At3g51350 (Eukaryotic aspartyl protease family protein) in Arabidopsis thaliana [AT3G51350]

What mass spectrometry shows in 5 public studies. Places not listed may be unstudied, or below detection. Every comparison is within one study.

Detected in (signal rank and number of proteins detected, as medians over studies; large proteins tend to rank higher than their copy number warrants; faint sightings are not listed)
• root	#3100 of 7600 (3 studies, 1900 to 5300)

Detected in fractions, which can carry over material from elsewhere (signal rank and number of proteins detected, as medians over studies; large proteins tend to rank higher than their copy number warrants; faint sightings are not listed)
• root, plasma membrane	#590 of 4800 (1 study)

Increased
• nitrogen starvation vs control with nitrogen, in Arabidopsis thaliana Col-0 plants: 3.9× (n=4)
• nitrogen starvation vs control with nitrogen, in atg5 knockout, in Arabidopsis thaliana plants: 2.4× (n=4)
• nitrogen starvation vs control with nitrogen, in atg7 knockout, in Arabidopsis thaliana plants: 2.9× (n=4)
• nitrogen starvation vs control with nitrogen, in atg8 nine-gene mutant, in Arabidopsis thaliana plants: 2.9× (n=4)